# Targeted metabolite levels in feces from middle-aged and elderly Chinese adults

Stool was collected from community-dwelling adults aged roughly 40 to 75 in a long-running nutrition and health cohort in Guangzhou, China, and frozen within hours. Freeze-dried feces was extracted, chemically derivatized and measured against calibration standards by targeted liquid chromatography–tandem mass spectrometry. The panel covers gut microbial products such as short-chain fatty acids, bile acids and indoles alongside amino acids, sugars, organic acids and fatty acids. Fecal metabolites reflect undigested diet, host secretions and bacterial metabolism in the colon.

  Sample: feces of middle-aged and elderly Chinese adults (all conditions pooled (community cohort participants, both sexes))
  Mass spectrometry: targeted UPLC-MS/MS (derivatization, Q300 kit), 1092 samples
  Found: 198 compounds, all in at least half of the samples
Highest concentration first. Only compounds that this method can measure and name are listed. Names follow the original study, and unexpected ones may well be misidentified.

compound	detected_in
Stearic acid	1092/1092
Propanoic acid	1092/1092
Phenylalanine	1092/1092
Glucose	1092/1092
Palmitic acid	1092/1092
Methionine	1092/1092
N-Methylnicotinamide	1092/1092
Acetic acid	1092/1092
Proline	1092/1092
Phenylacetic acid	1092/1092
Oleic acid	1092/1092
Tyrosine	1092/1092
2-Methylbutyric acid	1092/1092
Fructose 1,6-bisphosphate	1092/1092
Valine	1092/1092
Pyruvic acid	1092/1092
Ketoleucine	1092/1092
Alanine	1091/1092
Tryptophan	1092/1092
Deoxycholic acid	995/1092
Butyric acid	1092/1092
Phenylpyruvic acid	1090/1092
Arachidonic acid	1089/1092
N-Acetylglucosamine	1092/1092
Linoleic acid	1092/1092
Isobutyric acid	1092/1092
Aspartic acid	1092/1092
Docosapentaenoic acid	1087/1092
Glycine	1092/1092
Xylose	1092/1092
Trehalose	1092/1092
Serine	1092/1092
Glutamine	1092/1092
Lysine	1092/1092
Petroselinic acid	1071/1092
Valeric acid	1092/1092
Citrulline	1091/1092
Docosahexaenoic acid	1084/1092
Leucine	1092/1092
Threonine	1091/1092
Adrenic acid	1088/1092
Pyroglutamic acid	1092/1092
Lithocholic acid	1087/1092
Isovaleric acid	1092/1092
Glutamic acid	1092/1092
8,11,14-Eicosatrienoic acid	1079/1092
Succinic acid	1092/1092
3-Hydroxybutyric acid	1092/1092
Methionine sulfoxide	1092/1092
5-Aminolevulinic acid	1092/1092
3-Methyl-2-oxovaleric acid	1091/1092
Arginine	1086/1092
3,4-Dihydroxyhydrocinnamic acid	1086/1092
Rhamnose	1092/1092
Fructose	1092/1092
Beta-alanine	1090/1092
Nicotinic acid	1092/1092
Myristic acid	1083/1092
2-Oxoglutaric acid	1092/1092
2-Oxoisovaleric acid	1084/1092
Suberic acid	1092/1092
Acetylglycine	1092/1092
Ornithine	1092/1092
10-Heptadecenoic acid	1046/1092
Glyceric acid	1092/1092
Pipecolic acid	1092/1092
Gallic acid	1092/1092
Methylmalonic acid	1092/1092
Malic acid	1092/1092
N-Acetylneuraminic acid	1092/1092
Gamma-aminobutyric acid	1091/1092
4-Hydroxyphenylpyruvic acid	1092/1092
Hydroxypropionic acid	1092/1092
Glutaconic acid	1091/1092
Glycolic acid	1092/1092
Oxalic acid	1092/1092
Heptanoic acid	1092/1092
Lactic acid	1055/1092
4-Hydroxyphenylacetic acid	1092/1092
Histidine	1092/1092
Cystine	1092/1092
Isocaproic acid	1092/1092
Eicosapentaenoic acid	1085/1092
N-Acetyltryptophan	1092/1092
Methylsuccinic acid	1092/1092
N-Acetylserine	1092/1092
Xylulose	1092/1092
3-Aminosalicylic acid	1090/1092
Hyodeoxycholic acid	1043/1092
Hydrocinnamic acid	1068/1092
10-Nonadecenoic acid	1046/1092
2-Phenylpropionic acid	1067/1092
Cholic acid	1091/1092
Maltose or Lactose	1092/1092
Glutaric acid	1092/1092
Octanoic acid	1092/1092
Asparagine	1092/1092
Caproic acid	1092/1092
Chenodeoxycholic acid	732/1092
2-Hydroxyglutaric acid	1092/1092
N-Acetylaspartic acid	1092/1092
Adipic acid	1092/1092
Isoleucine	1089/1092
Shikimic acid	1092/1092
2-Aminobutyric acid	1092/1092
Isolithocholic acid	1083/1092
N-Acetylglutamine	1092/1092
Fumaric acid	1089/1092
Alpha-linolenic acid	1091/1092
Gluconolactone	1080/1092
Glycylproline	1092/1092
FA 9:0	1092/1092
2-Hydroxy-3-methylbutyric acid	1089/1092
Palmitoleic acid	1091/1092
3-Methyladipic acid	1092/1092
Protocatechuic acid	1028/1092
Pentadecanoic acid	1080/1092
7-DHCA	1089/1092
2-Hydroxybutyric acid	1092/1092
Phenyllactic acid	1091/1092
Homovanillic acid	1092/1092
Sarcosine	1082/1092
2-Hydroxyisobutyric acid	1049/1092
Creatine	1082/1092
Maleic acid	1091/1092
cis-Aconitic acid	1092/1092
Azelaic acid	1092/1092
Malonic acid	1091/1092
Citric acid	1092/1092
3-DHCA	1092/1092
Ricinoleic acid	1079/1092
Alpha-muricholic acid or Beta-muricholic acid	1082/1092
Guanidoacetic acid	1092/1092
Hydroxyphenyllactic acid	1090/1092
2-Butenoic acid	1088/1092
trans-Aconitic acid	1082/1092
Indoleacetic acid	1091/1092
Homocitrulline	1074/1092
3-(3-Hydroxyphenyl)-3-hydroxypropanoic acid	1092/1092
Benzoic acid	1064/1092
Muricholic acid	1062/1092
Coumaric acid or 4-Hydroxycinnamic acid	1090/1092
3-Indolepropionic acid	1056/1092
Methylglutaric acid	1088/1092
Pimelic acid	1090/1092
4-Hydroxybenzoic acid	1092/1092
2,2-Dimethyladipic acid	1076/1092
Ursodeoxycholic acid	1082/1092
Citramalic acid	1088/1092
Phthalic acid	1092/1092
Carnitine	1090/1092
Hyocholic acid	1092/1092
Dimethylglycine	1092/1092
Erythronic acid	1092/1092
CAR 4:0;O2	1091/1092
S-Methylcysteine	1091/1092
Decanoic acid	1055/1092
Sebacic acid	1078/1092
Glucaric acid	1089/1092
Anserine	1091/1092
Omega-muricholic acid	897/1092
3-Hydroxyisovaleric acid	1088/1092
AMP	1092/1092
Glycochenodeoxycholic acid	1088/1092
Pyrrole-2-carboxylic acid	1092/1092
Mandelic acid	1092/1092
Taurodeoxycholic acid	1084/1092
Carnosine	1080/1092
FA 13:0	1082/1092
2-Methyl-4-pentenoic acid	1078/1092
Glycodeoxycholic acid	1070/1092
Glycocholic acid	1087/1092
Threonic acid	1092/1092
Taurine alpha-muricholic acid or Taurine beta-muricholic acid	632/1092
Taurohyocholic acid	772/1092
Phenylacetylglutamine	1076/1092
Isocitric acid	1080/1092
Taurochenodeoxycholic acid	1090/1092
Glycolithocholic acid	1084/1092
Tartaric acid	1085/1092
Citraconic acid	1091/1092
CAR 18:0	1077/1092
2-Hydroxyphenylacetic acid	1077/1092
9-Pentadecenoic acid	1070/1092
CAR 18:1	1071/1092
Glycoursodeoxycholic acid	1092/1092
CAR 16:0	1087/1092
CAR 3:0;DC	1079/1092
Methyl indole-3-acetate	1088/1092
Taurocholic acid	1072/1092
Hippuric acid	1051/1092
2-Phenylglycine	1092/1092
Picolinic acid	1056/1092
Taurolithocholic acid	1019/1092
Tauroursodeoxycholic acid	1079/1092
CAR 18:2	1032/1092
Taurohyodeoxycholic acid	909/1092
Glycohyocholic acid	569/1092

The bile acids are dominated by the unconjugated secondary forms deoxycholic and lithocholic acid, while glycine- and taurine-conjugated bile acids sit near the bottom of the list, which fits bacterial deconjugation and 7-dehydroxylation in the colon. Short-chain fatty acids rank high along with the branched-chain 2-methylbutyric and isobutyric acids, which come from bacterial fermentation of protein. Propanoic acid ranks above acetic acid, whereas acetate is usually the most abundant fecal short-chain fatty acid, so the relative amounts of these volatile acids may depend on how they were extracted and derivatized.